# Cer 18:1;O2/25:1

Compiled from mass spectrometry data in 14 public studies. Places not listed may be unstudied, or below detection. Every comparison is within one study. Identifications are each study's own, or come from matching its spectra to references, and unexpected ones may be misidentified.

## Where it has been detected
* blood plasma (Homo sapiens) [3 studies]
* MIA PaCa-2 cells (Homo sapiens) [2 studies]
* blood plasma (Canis lupus familiaris) [1 study]
* whole body (Haemonchus contortus) [1 study]
* subcutaneous adipose tissue (Homo sapiens) [1 study]
* visceral adipose tissue (Homo sapiens) [1 study]
* aortic valve (Homo sapiens) [1 study]
* PANC-1 cells (Homo sapiens) [1 study]
* RCC4 cells (Homo sapiens) [1 study]
* liver (Mus musculus) [1 study]
* lung (Mus musculus) [1 study]
* lung (Mus musculus with Mycobacterium tuberculosis) [1 study]
* blood serum (Rattus norvegicus) [1 study]
* liver (Rattus norvegicus) [1 study]

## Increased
* tricuspid aortic valve tissue from female patients with fibro-calcific aortic valve disease | fibrotic vs mildly diseased section | 3.8× (n=6)
* tricuspid aortic valve tissue from female patients with fibro-calcific aortic valve disease | calcific vs mildly diseased section | 4.7× (n=6)
* tricuspid aortic valve tissue from male patients with fibro-calcific aortic valve disease | calcific vs mildly diseased section | 2.1× (n=8)
* bicuspid aortic valve tissue from female patients with fibro-calcific aortic valve disease | calcific vs mildly diseased section | 3.9× (n=4)
* bicuspid aortic valve tissue from male patients with fibro-calcific aortic valve disease | calcific vs mildly diseased section | 2× (n=4)